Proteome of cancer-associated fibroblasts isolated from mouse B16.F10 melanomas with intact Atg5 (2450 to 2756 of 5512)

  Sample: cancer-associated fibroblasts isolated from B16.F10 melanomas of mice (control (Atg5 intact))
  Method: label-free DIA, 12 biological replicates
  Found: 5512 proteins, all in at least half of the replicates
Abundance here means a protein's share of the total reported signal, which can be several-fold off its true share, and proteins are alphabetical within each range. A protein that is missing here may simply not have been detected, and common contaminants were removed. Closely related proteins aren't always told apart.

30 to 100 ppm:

| gene name | name |
| --- | --- |
| Abcc1 | Multidrug resistance-associated protein 1 |
| Abhd17b | Alpha/beta hydrolase domain-containing protein 17B |
| Acacb | Acetyl-CoA carboxylase 2 |
| Acadvl | Very long-chain specific acyl-CoA dehydrogenase, mitochondrial |
| Acox1 | Peroxisomal acyl-coenzyme A oxidase 1 |
| Acsf3 | Malonate--CoA ligase ACSF3, mitochondrial |
| Actr10 | Actin-related protein 10 |
| Actr1b | Beta-centractin |
| Acy3 | N-acyl-aromatic-L-amino acid amidohydrolase (carboxylate-forming) |
| Adam10 | Disintegrin and metalloproteinase domain-containing protein 10 |
| Add1 | Alpha-adducin |
| Adprs | ADP-ribosylhydrolase ARH3 |
| Adss1 | Adenylosuccinate synthetase isozyme 1 |
| Afg3l2 | Mitochondrial inner membrane m-AAA protease component AFG3L2 |
| Aldh3a2 | Aldehyde dehydrogenase family 3 member A2 |
| Amacr | Alpha-methylacyl-CoA racemase |
| Ankrd17 | Ankyrin repeat domain-containing protein 17 |
| Arf3/Arf1 | ADP-ribosylation factor 3 |
| Arfgef2 | Brefeldin A-inhibited guanine nucleotide-exchange protein 2 |
| Armc8 | Armadillo repeat-containing protein 8 |
| Aspscr1 | Tether containing UBX domain for GLUT4 |
| Atg4b | Cysteine protease ATG4B |
| Atp5mc2 | ATP synthase F(0) complex subunit C2, mitochondrial |
| Atp6ap1 | V-type proton ATPase subunit S1 |
| Avl9 | Late secretory pathway protein AVL9 homolog |
| Babam2 | BRISC and BRCA1-A complex member 2 |
| Bag5 | BAG family molecular chaperone regulator 5 |
| Baz1b | Tyrosine-protein kinase BAZ1B |
| Bckdha | 2-oxoisovalerate dehydrogenase subunit alpha, mitochondrial |
| Bckdk | Branched-chain alpha-ketoacid dehydrogenase kinase |
| Bcl2l13 | Bcl-2-like protein 13 |
| Bin1 | Myc box-dependent-interacting protein 1 |
| Bphl | Serine hydrolase BPHL |
| Bpnt2 | Golgi-resident adenosine 3',5'-bisphosphate 3'-phosphatase |
| Brd4 | Bromodomain-containing protein 4 |
| Btaf1 | B-TFIID TATA-box-binding protein-associated factor 1 |
| Bud31 | Protein BUD31 homolog |
| Calcoco1 | Calcium-binding and coiled-coil domain-containing protein 1 |
| Camk2g | Calcium/calmodulin-dependent protein kinase type II subunit gamma |
| Cask | Peripheral plasma membrane protein CASK |
| Cast | Calpastatin |
| Cc2d1a | Coiled-coil and C2 domain-containing protein 1A |
| Ccdc134 | Coiled-coil domain-containing protein 134 |
| Ccdc137 | Coiled-coil domain-containing protein 137 |
| Ccdc22 | Coiled-coil domain-containing protein 22 |
| Cdc40 | Pre-mRNA-processing factor 17 |
| Cert1 | Ceramide transfer protein |
| Chm | Rab proteins geranylgeranyltransferase component A 1 |
| Cln6 | Ceroid-lipofuscinosis, neuronal 6 |
| Clpp | ATP-dependent Clp protease proteolytic subunit, mitochondrial |
| Clybl | Citramalyl-CoA lyase, mitochondrial |
| Cmpk2 | UMP-CMP kinase 2, mitochondrial |
| Cmtr1 | Cap-specific mRNA (nucleoside-2'-O-)-methyltransferase 1 |
| Col1a1 | Collagen alpha-1(I) chain |
| Cope | Coatomer subunit epsilon |
| Cops7a | COP9 signalosome complex subunit 7a |
| Coro6/Coro1c | Coronin-6 |
| Cpsf1 | Cleavage and polyadenylation specificity factor subunit 1 |
| Cpsf2 | Cleavage and polyadenylation specificity factor subunit 2 |
| Crat | Carnitine O-acetyltransferase |
| Creg1 | Protein CREG1 |
| Ctc1 | CST complex subunit CTC1 |
| Ctnnb1/Jup | Catenin beta-1 |
| Cul4a | Cullin-4A |
| Ddx27 | Probable ATP-dependent RNA helicase DDX27 |
| Ddx50 | ATP-dependent RNA helicase DDX50 |
| Dennd10 | DENN domain-containing protein 10 |
| Dhx8 | ATP-dependent RNA helicase DHX8 |
| Dnajb4 | DnaJ homolog subfamily B member 4 |
| Dock5 | Dedicator of cytokinesis protein 5 |
| Dpysl3 | Dihydropyrimidinase-related protein 3 |
| Eef2k | Eukaryotic elongation factor 2 kinase |
| Efl1 | Elongation factor-like GTPase 1 |
| Elac2 | Zinc phosphodiesterase ELAC protein 2 |
| Elmo2 | Engulfment and cell motility protein 2 |
| Elp2 | Elongator complex protein 2 |
| Elp4 | Elongator complex protein 4 |
| Emc10 | ER membrane protein complex subunit 10 |
| Enoph1 | Enolase-phosphatase E1 |
| ENSEMBL:ENSBTAP00000018229 |  |
| Erc1 | ELKS/Rab6-interacting/CAST family member 1 |
| Esyt2 | Extended synaptotagmin-2 |
| Exoc4 | Exocyst complex component 4 |
| Fam98a | Protein FAM98A |
| Fcho2 | F-BAR domain only protein 2 |
| Fdft1 | Squalene synthase |
| Fdxr | NADPH:adrenodoxin oxidoreductase, mitochondrial |
| Fth1 | Ferritin heavy chain |
| G6pc3 | Glucose-6-phosphatase 3 |
| Gadd45gip1 | Large ribosomal subunit protein mL64 |
| Galnt12/Galnt4 | Polypeptide N-acetylgalactosaminyltransferase 12 |
| Gamt | Guanidinoacetate N-methyltransferase |
| Gba1 | Lysosomal acid glucosylceramidase |
| Ggcx | Vitamin K-dependent gamma-carboxylase |
| Glmp | Glycosylated lysosomal membrane protein |
| Gna13 | Guanine nucleotide-binding protein subunit alpha-13 |
| Gnpnat1 | Glucosamine 6-phosphate N-acetyltransferase |
| Gorasp1 | Golgi reassembly-stacking protein 1 |
| Gpx4 | Phospholipid hydroperoxide glutathione peroxidase GPX4 |
| Gtf3c1 | General transcription factor 3C polypeptide 1 |
| Hddc2 | 5'-deoxynucleotidase HDDC2 |
| Hint2 | Adenosine 5'-monophosphoramidase HINT2 |
| Hpse | Heparanase |
| Hs1bp3 | HCLS1-binding protein 3 |
| Hsd17b7 | 3-keto-steroid reductase/17-beta-hydroxysteroid dehydrogenase 7 |
| Inpp5b | Type II inositol 1,4,5-trisphosphate 5-phosphatase |
| Inpp5f | Phosphatidylinositide phosphatase SAC2 |
| Itga4 | Integrin alpha-4 |
| Itga5 | Integrin alpha-5 |
| Itsn2 | Intersectin-2 |
| Jade3 | Protein Jade-3 |
| Kdelr1/Kdelr2/Kdelr3 | ER lumen protein-retaining receptor 1 |
| Kmt2d | Histone-lysine N-methyltransferase 2D |
| Kpna1 | Importin subunit alpha-5 |
| Lama5 | Laminin subunit alpha-5 |
| Lancl1 | Glutathione S-transferase LANCL1 |
| Ldlr | Low-density lipoprotein receptor |
| Llph | Protein LLP homolog |
| Lmf1 | Lipase maturation factor 1 |
| Lsg1 | Large subunit GTPase 1 homolog |
| Ltn1 | E3 ubiquitin-protein ligase listerin |
| Man2b2 | Epididymis-specific alpha-mannosidase |
| Man2c1 | Alpha-mannosidase 2C1 |
| Map1lc3b | Microtubule-associated protein 1 light chain 3 beta |
| Map2k3 | Dual specificity mitogen-activated protein kinase kinase 3 |
| Mapre2 | Microtubule-associated protein RP/EB family member 2 |
| Mbnl1/Mbnl2 | Muscleblind-like protein 1 |
| Mcat | Malonyl-CoA-acyl carrier protein transacylase, mitochondrial |
| Memo1 | Protein MEMO1 |
| Mgll | Monoglyceride lipase |
| Mios | GATOR2 complex protein MIOS |
| Mix23 | Protein MIX23 |
| Mospd1 | Motile sperm domain-containing protein 1 |
| Mpdz | Multiple PDZ domain protein |
| Mprip | Myosin phosphatase Rho-interacting protein |
| Mrpl21 | Large ribosomal subunit protein bL21m |
| Mrpl22 | Large ribosomal subunit protein uL22m |
| Mrpl23 | Large ribosomal subunit protein uL23m |
| Mrpl3 | Large ribosomal subunit protein uL3m |
| Mrpl40 | Large ribosomal subunit protein mL40 |
| Mrpl53 | Large ribosomal subunit protein mL53 |
| Mrps21 | Small ribosomal subunit protein bS21m |
| Msto1 | Protein misato homolog 1 |
| Mta1 | Metastasis-associated protein MTA1 |
| Mtarc2 | Mitochondrial amidoxime reducing component 2 |
| Mvk | Mevalonate kinase |
| Nav1 | Neuron navigator 1 |
| Ncapg | Non-SMC condensin I complex, subunit G |
| Ndc1 | Nucleoporin NDC1 |
| Ndufa5 | NADH dehydrogenase [ubiquinone] 1 alpha subcomplex subunit 5 |
| Ndufaf7 | Protein arginine methyltransferase NDUFAF7, mitochondrial |
| Ndufs4 | NADH dehydrogenase [ubiquinone] iron-sulfur protein 4, mitochondrial |
| Nemf | Ribosome quality control complex subunit NEMF |
| Nfkbib | NF-kappa-B inhibitor beta |
| Nfxl1 | Nuclear transcription factor, X-box-binding-like 1 |
| Nmd3 | 60S ribosomal export protein NMD3 |
| Nol6 | Nucleolar protein 6 |
| Nop16 | Nucleolar protein 16 |
| Nop53 | Ribosome biogenesis protein NOP53 |
| Npc1 | NPC intracellular cholesterol transporter 1 |
| Nras/Hras | GTPase NRas |
| Nucb1 | Nucleobindin-1 |
| Nufip2 | FMR1-interacting protein NUFIP2 |
| Oga | Protein O-GlcNAcase |
| Orc4 | Origin recognition complex subunit 4 |
| Otud4 | OTU domain-containing protein 4 |
| Oxsm | 3-oxoacyl-[acyl-carrier-protein] synthase, mitochondrial |
| Pawr | PRKC apoptosis WT1 regulator protein |
| Pbdc1 | Protein PBDC1 |
| Pbrm1 | Protein polybromo-1 |
| Pcyox1l | Prenylcysteine oxidase 1-like |
| Pdcd5 | Programmed cell death protein 5 |
| Pdcl3 | Phosducin-like protein 3 |
| Pde11a | Dual 3',5'-cyclic-AMP and -GMP phosphodiesterase 11A |
| Pds5a | Sister chromatid cohesion protein PDS5 homolog A |
| Pigk | GPI-anchor transamidase |
| Pik3r1 | Phosphatidylinositol 3-kinase regulatory subunit alpha |
| Pikfyve | 1-phosphatidylinositol 3-phosphate 5-kinase |
| Pin4 | Peptidyl-prolyl cis-trans isomerase NIMA-interacting 4 |
| Pip5k1b/Pip5k1c/Pip5k1a | Phosphatidylinositol 4-phosphate 5-kinase type-1 beta |
| Plcd1 | 1-phosphatidylinositol 4,5-bisphosphate phosphodiesterase delta-1 |
| Plin2 | Perilipin-2 |
| Pno1 | RNA-binding protein PNO1 |
| Poglut2 | Protein O-glucosyltransferase 2 |
| Pom121 | Nuclear envelope pore membrane protein POM 121 |
| Ppp1r8 | Nuclear inhibitor of protein phosphatase 1 |
| Ppp6r3 | Serine/threonine-protein phosphatase 6 regulatory subunit 3 |
| Prc1 | Protein regulator of cytokinesis 1 |
| Prkar2a | cAMP-dependent protein kinase type II-alpha regulatory subunit |
| Prmt3 | Protein arginine N-methyltransferase 3 |
| Prpf38b | Pre-mRNA-splicing factor 38B |
| Prxl2a | Peroxiredoxin-like 2A |
| Psmg1 | Proteasome assembly chaperone 1 |
| Ptgr3 | Prostaglandin reductase-3 |
| Ptk2 | Focal adhesion kinase 1 |
| Ptpn1 | Tyrosine-protein phosphatase non-receptor type 1 |
| Ptpn14 | Tyrosine-protein phosphatase non-receptor type 14 |
| Ptpn23 | Tyrosine-protein phosphatase non-receptor type 23 |
| Q6PIU9 | Uncharacterized protein FLJ45252 homolog |
| Q80WR5 | UPF0688 protein C1orf174 homolog |
| Rab17 | Ras-related protein Rab-17 |
| Rab35 | Ras-related protein Rab-35 |
| Rab4b | Ras-related protein Rab-4B |
| Ralbp1 | RalA-binding protein 1 |
| Rap2c | Ras-related protein Rap-2c |
| Rars2 | Probable arginine--tRNA ligase, mitochondrial |
| Rbm10 | RNA-binding protein 10 |
| Rbm17 | Splicing factor 45 |
| Rbm26 | RNA-binding protein 26 |
| Rcl1 | RNA 3'-terminal phosphate cyclase-like protein |
| Rela | Transcription factor p65 |
| Rfc5 | Replication factor C subunit 5 |
| Rheb | GTP-binding protein Rheb |
| Rhod | Rho-related GTP-binding protein RhoD |
| Rigi | Antiviral innate immune response receptor RIG-I |
| Rnf2 | E3 ubiquitin-protein ligase RING2 |
| Rnf214 | RING finger protein 214 |
| Rpa3 | Replication protein A 14 kDa subunit |
| Rpl7l1 | Large ribosomal subunit protein uL30-like 1 |
| Rps19bp1 | Active regulator of SIRT1 |
| Rps6ka1 | Ribosomal protein S6 kinase alpha-1 |
| Rrp1b | Ribosomal RNA processing protein 1 homolog B |
| Rybp | RING1 and YY1-binding protein |
| S100b | Protein S100-B |
| Sar1a | Small COPII coat GTPase SAR1A |
| Sash1 | SAM and SH3 domain-containing protein 1 |
| Scaf11 | SR-related CTD-associated factor 11 |
| Scarb2 | Lysosome membrane protein 2 |
| Scrib | Protein scribble homolog |
| Scrn3 | Secernin-3 |
| Sdsl | Serine dehydratase-like |
| Sec11a | Signal peptidase complex catalytic subunit SEC11A |
| Sec14l2 | SEC14-like protein 2 |
| Sec24d | Sec24-related gene family, member D (S. cerevisiae) |
| Sema3b | Semaphorin-3B |
| Septin5 | Septin-5 |
| Sh3gl1 | Endophilin-A2 |
| Sh3glb2 | Endophilin-B2 |
| Shoc2 | Leucine-rich repeat protein SHOC-2 |
| Sik3 | Serine/threonine-protein kinase SIK3 |
| Slc25a20 | Mitochondrial carnitine/acylcarnitine carrier protein |
| Slc30a9 | Proton-coupled zinc antiporter SLC30A9, mitochondrial |
| Slc38a1 | Sodium-coupled neutral amino acid symporter 1 |
| Slc6a6 | Sodium- and chloride-dependent taurine transporter |
| Soat1 | Sterol O-acyltransferase 1 |
| Spats2 | Spermatogenesis-associated serine-rich protein 2 |
| Spcs3 | Signal peptidase complex subunit 3 |
| Spg21 | Maspardin |
| Spty2d1 | Protein SPT2 homolog |
| Srsf9 | Serine/arginine-rich splicing factor 9 |
| Ssu72 | RNA polymerase II subunit A C-terminal domain phosphatase SSU72 |
| Stag2 | Cohesin subunit SA-2 |
| Stk24/Stk26 | Serine/threonine-protein kinase 24 |
| Stmn1 | Stathmin |
| Stx4 | Syntaxin-4 |
| Stxbp2 | Syntaxin-binding protein 2 |
| Sytl2 | Synaptotagmin-like protein 2 |
| Taok1 | Serine/threonine-protein kinase TAO1 |
| Tars2 | Threonine--tRNA ligase, mitochondrial |
| Tbl3 | Transducin beta-like protein 3 |
| Tfip11 | Tuftelin-interacting protein 11 |
| Thoc1 | THO complex subunit 1 |
| Thoc2 | THO complex subunit 2 |
| Thoc3 | THO complex subunit 3 |
| Thyn1 | Thymocyte nuclear protein 1 |
| Tiprl | TIP41-like protein |
| Tm7sf3 | Transmembrane 7 superfamily member 3 |
| Tma7 | Translation machinery-associated protein 7 |
| Tmed5 | Transmembrane emp24 domain-containing protein 5 |
| Tmem11 | Transmembrane protein 11, mitochondrial |
| Tmem160 | Transmembrane protein 160 |
| Tmem168 | Transmembrane protein 168 |
| Tmod3 | Tropomodulin-3 |
| Tmx2 | Thioredoxin-related transmembrane protein 2 |
| Tmx4 | Thioredoxin-related transmembrane protein 4 |
| Tnpo2 | Transportin-2 |
| Tor1aip1 | Torsin-1A-interacting protein 1 |
| Trappc11 | Trafficking protein particle complex subunit 11 |
| Trmt6 | tRNA (adenine(58)-N(1))-methyltransferase non-catalytic subunit TRM6 |
| Trmt61a | tRNA (adenine(58)-N(1))-methyltransferase catalytic subunit TRMT61A |
| Trrap | Transformation/transcription domain-associated protein |
| Trub2 | Pseudouridylate synthase TRUB2, mitochondrial |
| Tst | Thiosulfate sulfurtransferase |
| Txndc17 | Thioredoxin domain-containing protein 17 |
| Tyr | Tyrosinase |
| Uap1 | UDP-N-acetylhexosamine pyrophosphorylase |
| Ube2q1 | Ubiquitin-conjugating enzyme E2 Q1 |
| Ube3a | Ubiquitin-protein ligase E3A |
| Ufl1 | E3 UFM1-protein ligase 1 |
| Ufsp2 | Ufm1-specific protease 2 |
| Ugdh | UDP-glucose 6-dehydrogenase |
| Unc45a | Protein unc-45 homolog A |
| Uqcc2 | Ubiquinol-cytochrome c reductase complex assembly factor 2 |
| Use1 | Vesicle transport protein USE1 |
| Usp15 | Ubiquitin carboxyl-terminal hydrolase 15 |
| Uvrag | UV radiation resistance-associated protein |
| Vars2 | Valine--tRNA ligase, mitochondrial |
| Vmp1 | Vacuole membrane protein 1 |
| Vps36 | Vacuolar protein-sorting-associated protein 36 |
| Vwa5a | von Willebrand factor A domain-containing protein 5A |
| Vwa8 | von Willebrand factor A domain-containing protein 8 |
| Wapl | Wings apart-like protein homolog |
| Wdr82 | WD repeat-containing protein 82 |
| Znf330 | Zinc finger protein 330 |
| Znf622 | Cytoplasmic 60S subunit biogenesis factor ZNF622 |
| Zpr1 | Zinc finger protein ZPR1 |
| Zzef1 | Zinc finger ZZ-type and EF-hand domain-containing protein 1 |